# Mrpl32, Large ribosomal subunit protein bL32m in Rattus norvegicus

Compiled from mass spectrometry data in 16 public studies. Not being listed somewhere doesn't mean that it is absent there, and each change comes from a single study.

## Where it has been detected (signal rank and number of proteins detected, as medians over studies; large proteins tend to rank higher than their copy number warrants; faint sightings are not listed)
• left ventricle: rank 2100 of 5400 (1 study)
• INS-1E cells: rank 2900 of 10000 (1 study)
• heart: rank 2400 of 6500 (2 studies, 2000 to 2900)
• right ventricle: rank 2600 of 5300 (1 study)
• heart left ventricle: rank 2200 of 3600 (2 studies, 2100 to 2400)
• kidney: rank 3500 of 7300 (3 studies, 2400 to 4100)
• heart primordium: rank 3600 of 7200 (1 study)
• cardiomyocytes: rank 3000 of 4700 (2 studies, 2400 to 3700)
• primitive heart tube: rank 3700 of 7100 (1 study)
• right atrium: rank 3400 of 5700 (1 study)
• atrial cardiomyocytes: rank 3000 of 4400 (1 study)
• INS-1 cells: rank 3100 of 4600 (1 study)
• left atrium: rank 3600 of 5600 (1 study)
• bone marrow mesenchymal stromal cells: rank 4800 of 7300 (1 study)
• neurointermediate lobe of pituitary: rank 5100 of 7800 (1 study)

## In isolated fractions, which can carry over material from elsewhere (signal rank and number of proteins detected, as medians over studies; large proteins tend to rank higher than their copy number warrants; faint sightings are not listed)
• INS-1E cells, membranes: rank 1900 of 9300 (1 study)

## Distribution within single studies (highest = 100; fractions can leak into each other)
• left ventricle 100, right ventricle 58, right atrium 29, left atrium 26
• fractions of INS-1E cells: membranes 100, whole 54, nucleus 46

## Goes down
• neonatal rat ventricular myocytes in culture; Tbx18 transduction vs GFP transduction: 1.4-fold (n=5)

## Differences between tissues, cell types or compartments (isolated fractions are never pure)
• heart tissue of rats; left atrium vs left ventricle: 3.8-fold lower (n=3)
• heart tissue of rats; right atrium vs right ventricle: 2-fold lower (n=3)